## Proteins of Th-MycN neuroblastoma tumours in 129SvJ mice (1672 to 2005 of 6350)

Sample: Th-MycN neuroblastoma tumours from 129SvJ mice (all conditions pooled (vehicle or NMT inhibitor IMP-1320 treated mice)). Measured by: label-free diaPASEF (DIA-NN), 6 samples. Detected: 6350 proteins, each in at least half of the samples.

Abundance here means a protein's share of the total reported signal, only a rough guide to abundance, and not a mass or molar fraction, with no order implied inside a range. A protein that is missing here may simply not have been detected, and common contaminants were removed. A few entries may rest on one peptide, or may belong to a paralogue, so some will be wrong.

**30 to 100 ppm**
Abat [P61922]; Abhd10 [Q6PE15]; Abi1 [Q8CBW3]; Acad9 [Q8JZN5]; Acox1 [Q9R0H0]; Acp5 [Q05117]; Acsl3 [Q9CZW4]; Actr10 [Q9QZB7]; Actr1a [P61164]; Acyp2 [P56375]; Add2 [Q9QYB8]; Adh1 [P00329]; Ago2 [Q8CJG0]; Aldob [Q91Y97]; Ampd2 [Q9DBT5]; Anapc13 [Q8R034]; Ap1m1 [P35585]; Aqr [Q8CFQ3].
Arf6 [P62331]; Arg1 [Q61176]; Arrb2 [Q91YI4]; As3mt [Q91WU5]; Ass1 [P16460]; Atg4b [Q8BGE6]; Atp1b1 [P14094]; Atp6v1c1 [Q9Z1G3]; Atp6v1d [P57746]; Bag3 [Q9JLV1]; Bckdha [P50136]; Bhmt [O35490]; C4bpa [P08607]; C8g [Q8VCG4]; Capn1 [O35350]; Cartpt [P56388]; Casp7 [P97864]; Cbfb [Q08024].
Cbx5 [Q61686]; Ccar1 [Q8CH18]; Ccdc124 [Q9D8X2]; Ccdc50 [Q810U5]; Cct6b [Q61390]; Cd2ap [Q9JLQ0]; Cd2bp2 [Q9CWK3]; Cdc26 [Q99JP4]; Cdk4 [P30285]; Chmp3 [Q9CQ10]; Clint1 [Q99KN9]; Clip1 [Q922J3]; Col4a2 [P08122]; Cops2 [P61202]; Cops3 [O88543]; Cops5 [O35864]; Cops6 [O88545]; Coq9 [Q8K1Z0].
Coro7 [Q9D2V7]; Cox6a1 [P43024]; Cpn1 [Q9JJN5]; Cps1 [Q8C196]; Creg1 [O88668]; Cryzl1 [Q921W4]; Csk [P41241]; Ctps2 [P70303]; Ctsl [P06797]; Cttnbp2nl [Q99LJ0]; Cul1 [Q9WTX6]; Cwc15 [Q9JHS9]; Cyc1 [Q9D0M3]; Cyfip1 [Q7TMB8]; Cyrib [Q921M7]; Dap3 [Q9ER88]; Dars2 [Q8BIP0]; Dck [P43346].
Dclk2 [Q6PGN3]; Dctn3 [Q9Z0Y1]; Dcun1d1 [Q9QZ73]; Dda1 [Q9D9Z5]; Ddx39a [Q8VDW0]; Des [P31001]; Dffa [O54786]; Dhx30 [Q99PU8]; Dis3l2 [Q8CI75]; Dnajb1 [Q9QYJ3]; Dnajb11 [Q99KV1]; Dnajc17 [Q91WT4]; Dnajc3 [Q91YW3]; Dph5 [Q9CWQ0]; Dpp7 [Q9ET22]; Dpysl4 [O35098]; Ech1 [O35459]; Eea1 [Q8BL66].
Ehd1 [Q9WVK4]; Eif4g2 [Q62448]; Elp3 [Q9CZX0]; Eml1 [Q05BC3]; Exosc2 [Q8VBV3]; Exosc6 [Q8BTW3]; Fahd2a [Q3TC72]; Fam98a [Q3TJZ6]; Fbp1 [Q9QXD6]; Fbxo22 [Q78JE5]; Fdx2 [Q9CPW2]; Fdxr [Q61578]; Fip1l1 [Q9D824]; Fnta [Q61239]; Fuca1 [Q99LJ1]; Gcat [O88986]; Gclm [O09172]; Gipc1 [Q9Z0G0].
Gltp [Q9JL62]; Gm2a [Q60648]; Gmds [Q8K0C9]; Gmppa [Q922H4]; Gnaq [P21279]; Gng2 [P63213]; Gnl3 [Q8CI11]; Gnpnat1 [Q9JK38]; Gpld1 [O70362]; Gsk3b [Q9WV60]; Gtf2f1 [Q3THK3]; Guk1 [Q64520]; Gys1 [Q9Z1E4]; H1-1 [P43275]; Hddc3 [Q9D114]; Hdgfl3 [Q9JMG7]; Hdhd2 [Q3UGR5]; Hgs [Q99LI8].
Hk1 [P17710]; Hsd17b8 [P50171]; Hspa14 [Q99M31]; Hspb6 [Q5EBG6]; Htra2 [Q9JIY5]; Insm2 [Q9JMC2]; Ipo7 [Q9EPL8]; Itgb1 [P09055]; Itpa [Q9D892]; Ivd [Q9JHI5]; Kctd15 [Q8K0E1]; Khdrbs1 [Q60749]; Kif4 [P33174]; Kin [Q8K339]; Kpna3 [O35344]; Lama4 [P97927]; Lig1 [P37913]; Lims1 [Q99JW4].
Llph [Q9D945]; Lpp [Q8BFW7]; LRWD1 [Q8BUI3]; Macrod1 [Q922B1]; Map2k6 [P70236]; Map7d1 [A2AJI0]; Mapk14 [P47811]; Mapk8 [Q91Y86]; Mapk9 [Q9WTU6]; Mccc2 [Q3ULD5]; Mdc1 [Q5PSV9]; Mettl1 [Q9Z120]; Mllt11 [P97783]; Mrfap1 [Q9CQL7]; Mri1 [Q9CQT1]; Mrpl24 [Q9CQ06]; Mrpl38 [Q8K2M0]; Mrpl4 [Q9DCU6].
Mrpl41 [Q9CQN7]; Mrpl46 [Q9EQI8]; Mrpl47 [Q8K2Y7]; Mrpl48 [Q8JZS9]; Mrpl49 [Q9CQ40]; Mrpl58 [Q8R035]; Mrpl9 [Q99N94]; Mrps2 [Q924T2]; Mrps21 [P58059]; Mrps22 [Q9CXW2]; Mrps23 [Q8VE22]; Mrps30 [Q9D0G0]; Mrps7 [Q80X85]; Mrrf [Q9D6S7]; Msh2 [P43247]; Msh6 [P54276]; Msra [Q9D6Y7]; Mta1 [Q8K4B0].
Mthfd1l [Q3V3R1]; Myh8 [P13542]; Naa25 [Q8BWZ3]; Naga [Q9QWR8]; Napa [Q9DB05]; Ncbp1 [Q3UYV9]; Ncbp2 [Q9CQ49]; Ndufb8 [Q9D6J5]; Ndufs4 [Q9CXZ1]; Nenf [Q9CQ45]; Nfasc [Q810U3]; Nherf1 [P70441]; Nipsnap3b [Q9CQE1]; Nploc4 [P60670]; Nrf1 [Q9WU00]; Nsf [P46460]; Nt5c2 [Q3V1L4]; Nudt16l1 [Q8VHN8].
Nudt4 [Q8R2U6]; Numa1 [E9Q7G0]; Nup43 [P59235]; Osbpl9 [A2A8Z1]; Ig alpha chain C region (P01878); Papss1 [Q60967]; Pdcd2 [P46718]; Pde12 [Q3TIU4]; Pde6d [O55057]; Pdhx [Q8BKZ9]; Pdxk [Q8K183]; Pggt1b [Q8BUY9]; Pgm3 [Q9CYR6]; Phgdh [Q61753]; Phox2a [Q62066]; Phyhipl [Q8BGT8]; Plek [Q9JHK5]; Plrg1 [Q922V4].
Pls3 [Q99K51]; Pold2 [O35654]; Pole3 [Q9JKP7]; Polr1c [P52432]; Polr2c [P97760]; Polr2d [Q9D7M8]; Por [P37040]; Ppic [P30412]; Ppp1r11 [Q8K1L5]; Ppp1r12a [Q9DBR7]; Ppp1r2 [Q9DCL8]; Ppp1r21 [Q3TDD9]; Ppp1r9b [Q6R891]; Ppp4r2 [Q0VGB7]; Ppp6c [Q9CQR6]; Ppp6r3 [Q922D4]; Ppwd1 [Q8CEC6]; Prepl [Q8C167].
Prim1 [P20664]; Prmt3 [Q922H1]; Psmb10 [O35955]; Psmc3ip [O35047]; Psmg4 [P0C7N9]; Psph [Q99LS3]; Ptrhd1 [D3Z4S3]; Pus1 [Q9WU56]; Pycard [Q9EPB4]; Rab3b [Q9CZT8]; Rab5a [Q9CQD1]; Rab8a [P55258]; Rad23a [P54726]; Rae1 [Q8C570]; Ramac [Q9CQY2]; Rbbp5 [Q8BX09]; Rbfox2 [Q8BP71]; Rbm17 [Q8JZX4].
Rbm22 [Q8BHS3]; Rbm38 [Q62176]; Rbm39 [Q8VH51]; Rcn3 [Q8BH97]; Rhoa [Q9QUI0]; Rnaseh2c [Q9CQ18]; Rnf114 [Q9ET26]; Rpn1 [Q91YQ5]; Rprd1b [Q9CSU0]; Rragc [Q99K70]; Rrp1b [Q91YK2]; S100a10 [P08207]; Scrib [Q80U72]; Scrn3 [Q3TMH2]; Sdhc [Q9CZB0]; Sec13 [Q9D1M0]; Selenof [Q9ERR7]; Septin5 [Q9Z2Q6].
Serpind1 [P49182]; Sf3a2 [Q62203]; Sfxn1 [Q99JR1]; Smad2 [Q62432]; Smarca4 [Q3TKT4]; Smarcb1 [Q9Z0H3]; Smc3 [Q9CW03]; Snap29 [Q9ERB0]; Sncb [Q91ZZ3]; Snrpf [P62307]; Snw1 [Q9CSN1]; Snx3 [O70492]; Sra1 [Q80VJ2]; Srp54 [P14576]; Srsf9 [Q9D0B0]; Stard5 [Q9EPQ7]; Stau1 [Q9Z108]; Strbp [Q91WM1].
Strn3 [Q9ERG2]; Sumf2 [Q8BPG6]; Swi5 [Q8K3D3]; Syn1 [O88935]; Syne1 [Q6ZWR6]; Tacc3 [Q9JJ11]; Tbl1x [Q9QXE7]; Thoc6 [Q5U4D9]; Thtpa [Q8JZL3]; Thumpd3 [P97770]; Tial1 [P70318]; Tigar [Q8BZA9]; Tmed10 [Q9D1D4]; Tnip1 [Q9WUU8]; Top2b [Q64511]; Tox4 [Q8BU11]; Trim25 [Q61510]; Trmt6 [Q8CE96].
Tsc22d3 [Q9Z2S7]; Tsen34 [Q8BMZ5]; Tspan6 [O70401]; Ttc5 [Q99LG4]; Twf2 [Q9Z0P5]; Txnl4a [P83877]; Uba5 [Q8VE47]; Ube2o [Q6ZPJ3]; Ube2v1 [Q9CZY3]; Ubtf [P25976]; Uchl5 [Q9WUP7]; Ufd1 [P70362]; Uqcrq [Q9CQ69]; Usp39 [Q3TIX9]; Usp9x [P70398]; Vapa [Q9WV55]; Vat1l [Q80TB8]; Vps25 [Q9CQ80].
Vps4b [P46467]; Wasf1 [Q8R5H6]; Wdr12 [Q9JJA4]; Xrcc6 [P23475]; Ythdf3 [Q8BYK6]; Zc3h11a [Q6NZF1]; Zfand6 [Q9DCH6]; Zfr [O88532]; Znf622 [Q91VY9]; Zyx [Q62523].